**rplD – Large ribosomal subunit protein uL4 in Proteus mirabilis**

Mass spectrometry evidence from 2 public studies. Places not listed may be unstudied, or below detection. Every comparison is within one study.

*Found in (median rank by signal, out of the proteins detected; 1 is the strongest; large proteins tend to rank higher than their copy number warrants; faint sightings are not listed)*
- cultured cells: #31 of 1700 (1 study)
- biofilm (Proteus mirabilis with Escherichia coli with Enterococcus faecalis): #650 of 5700 (1 study)
- biofilm (Proteus mirabilis with Escherichia coli): #670 of 5300 (1 study)
- biofilm (Proteus mirabilis with Enterococcus faecalis): #750 of 5000 (1 study)